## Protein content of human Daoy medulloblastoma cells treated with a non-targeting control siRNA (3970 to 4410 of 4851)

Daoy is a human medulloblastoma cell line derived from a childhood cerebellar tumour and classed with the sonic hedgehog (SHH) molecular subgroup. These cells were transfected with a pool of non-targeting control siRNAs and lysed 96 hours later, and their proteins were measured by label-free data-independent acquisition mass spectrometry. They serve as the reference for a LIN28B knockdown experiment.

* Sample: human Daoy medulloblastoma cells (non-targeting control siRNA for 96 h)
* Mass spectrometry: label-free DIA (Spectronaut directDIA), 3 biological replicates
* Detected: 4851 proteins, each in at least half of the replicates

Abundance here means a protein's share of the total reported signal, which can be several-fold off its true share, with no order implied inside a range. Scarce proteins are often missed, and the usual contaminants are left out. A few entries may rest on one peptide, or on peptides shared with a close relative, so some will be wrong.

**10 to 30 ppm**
* AATF
* ABCB10
* ABCC4
* ABHD12
* ACAD8
* ACBD5
* ACBD6
* ACOX3
* ADAM17
* ADAM9
* AFDN
* AGPAT3
* AHCYL2
* AKAP13
* AKAP8
* ALDH5A1
* ALDH6A1
* ALKBH4
* ANKMY2
* ANKRD13A
* ANKRD17
* ANKS1A
* ANKZF1
* ANTXR1
* AP4B1
* AP4M1
* AP5B1
* APAF1
* APIP
* APOBEC3G
* ARID1B
* ARID2
* ARMH3
* ARRB1
* ASAP2
* ASCC1
* ATF6
* ATG12
* ATG2B
* ATG4C
* ATP2B1
* ATPAF2
* AURKB
* B4GAT1
* BAK1
* BAZ1A
* BDH1
* BLOC1S6
* BLTP3A
* BOD1
* BRAP
* BRD3
* C2orf49
* C6orf120
* C9orf40
* CACNA2D1
* CACUL1
* CAMK4
* CAMLG
* CAMSAP2
* CAPN7
* CASP2
* CASP6
* CC2D1B
* CCDC43
* CCDC97
* CCM2
* CDC20
* CDC34
* CDC42EP3
* CDCA8
* CDK8/CDK19
* CDS2
* CEP97
* CHID1
* CHRAC1
* CISD1
* CIT
* CKAP2
* CLASP2
* CLIC2
* CLK3
* CNNM3
* CNOT8
* COA7
* COG8
* COL18A1
* COL5A2
* COL7A1
* COMMD1
* COPRS
* COQ3
* COQ8B
* COQ9
* COX11
* COX15
* COX6A1
* CROT
* CXorf38
* CYB5R4
* CYGB
* DCAF1
* DCLK1
* DCUN1D3
* DDX52
* DENND10
* DHODH
* DNAJC1
* DNAJC16
* DNAJC17
* DNMBP
* DOK1
* DPY30
* DPYSL5
* DXO
* ECD
* ECSIT
* EIF1B
* EMC9
* EPHX4
* EPS8
* ERCC2
* ERCC4
* ERCC6L
* EXOC8
* FAM177A1
* FAM20B
* FAM210A
* FARS2
* FBN1
* FBXO45
* FKBP7
* FOXRED1
* FPGS
* FRMD6
* FUCA2
* FYCO1
* GABARAP
* GABARAPL2
* GALNT14
* GBP4
* GDE1
* GEMIN6
* GIGYF1
* GLA
* GLMP
* GOLGA5
* GPAT4
* GPATCH1
* GPC1
* GPC4
* GPD1L
* GPT2
* GRN
* GSTM2
* GTF2A2
* GTPBP10
* H1-4
* HACL1
* HEXIM1
* HJURP
* HMCES
* HMGN5
* HPF1
* HTRA1
* HTT
* IFIH1
* IFIT5
* IFT22
* IGFBP2
* IGSF3
* IKBKB
* INPP5K
* INTS5
* INTS9
* ISCA2
* ITGB8
* JAK1
* KCNAB2
* KCNMA1
* KDELR2
* KIF20A
* KRR1
* LAGE3
* LCLAT1
* LDLR
* LGALS8
* LPIN1
* LRRC17
* LSAMP
* MADD
* MAGED1
* MAP3K20
* MAP4K5
* MAPK3
* MAPK8
* MARCKSL1
* MARK3
* MASTL
* MBD2
* MCFD2
* MCRS1
* MDC1
* MEAK7
* MED10
* MED20
* MED30
* MED4
* MELK
* MFAP1
* MGMT
* MICALL1
* MICOS10
* MIOS
* MIPEP
* MLLT1
* MMACHC
* MMADHC
* MORC2
* MORF4L2
* MOSPD2
* MPC1
* MPDZ
* MRPL10
* MRPL27
* MRPL40
* MRPS10
* MRPS26
* MTX3
* NCAPH2
* NCOR1
* NCS1
* NDUFAF7
* NDUFB7
* NEFL
* NGLY1
* NIPBL
* NIT1
* NKRF
* NME3
* NMI
* NMT2
* NOC4L
* NOL10
* NOL11
* NOM1
* NSMCE1
* NSMCE4A
* NT5C
* NUDT4
* ODR4
* OSBPL2
* OTUD7B
* PANK2
* PARG
* PARVG
* PBX2
* PBXIP1
* PCCB
* PDIA5
* PEX19
* PEX5
* PEX6
* PHF3
* PIAS1
* PIAS4
* PIK3C2A
* PIK3CA
* PIK3CD
* PIK3R1
* PJA2
* PLAUR
* PLEKHA2
* PLEKHO2
* PLXNA1
* PMM1
* PNPO
* POGLUT2
* POLB
* POLR2J/POLR2J2/POLR2J3
* POP4
* POU2F1
* PPFIA1
* PPOX
* PPP1R13L
* PPP1R21
* PPP4R1
* PRC1
* PRNP
* PRRC2B
* PSEN1
* PTCD1
* PTGR2
* PTGR3
* PTPN14
* PTPRF
* PTPRK
* QNG1
* QRSL1
* QSOX1
* RAB31
* RAB3B
* RANBP6
* RASA2
* RBM33
* RDH13
* RDH14
* RELB
* RFK
* RFX1
* RHBDD2
* RIC8B
* RIF1
* RINT1
* RIOK2
* RNASEH2B
* RNASEL
* RNF214
* RPAP1
* RPIA
* RRAD
* RRN3
* RRP1
* SAMD4A
* SARM1
* SCAF1
* SCAF11
* SCFD2
* SCRN3
* SEC11C
* SEC22A
* SEC62
* SERPINB1
* SFRP1
* SGTB
* SLC25A17
* SLC25A19
* SLC25A32
* SLC25A46
* SLC30A1
* SLC35F2
* SLC4A7
* SLC5A3
* SLC9A1
* SMARCD2
* SMC6
* SMG8
* SNIP1
* SNX24
* SPAG5
* SPANXD/SPANXC
* SPECC1L
* SPNS1
* SPPL2A
* SPTBN2
* SRA1
* STARD13
* STAU2
* STOM
* STX8
* SUZ12
* SYF2
* SYNJ1
* TBC1D22A
* TCF25
* TCP11L1
* TDRD7
* TERF2IP
* TGOLN2
* THAP11
* THEM4
* THOC5
* THTPA
* TIMM17A
* TIMM29
* TMA7
* TMEM106B
* TMEM222
* TMEM237
* TMOD1
* TMX4
* TNIK
* TNRC6A
* TOM1L2
* TOR1B
* TRABD
* TRADD
* TRAF1
* TRAF6
* TRAPPC6B
* TRAPPC8
* TRIM32
* TRIM47
* TRIOBP
* TSPYL1
* TTF2
* TTI2
* TUBGCP3
* TUT7
* TXNDC15
* TXNL4B
* UBE2J1
* UBE2J2
* UBE2Z
* UBR3
* UCK1
* UEVLD
* UNG
* UNK
* USP16
* USP3
* UXS1
* VASN
* VAV2
* VCAM1
* VMA22
* VPS11
* VPS13C
* VPS26B
* VRK2
* VTI1A
* VWA8
* WDR36
* WDR41
* WDR44
* WDR47
* WDR55
* WNT5A
* XPO6
* XRN1
* YEATS2
* YES1
* YPEL5
* YTHDC1
* YY1
* ZBTB21
* ZC3H8
* ZFYVE16
* ZMYND8
* ZNF800
* ZZEF1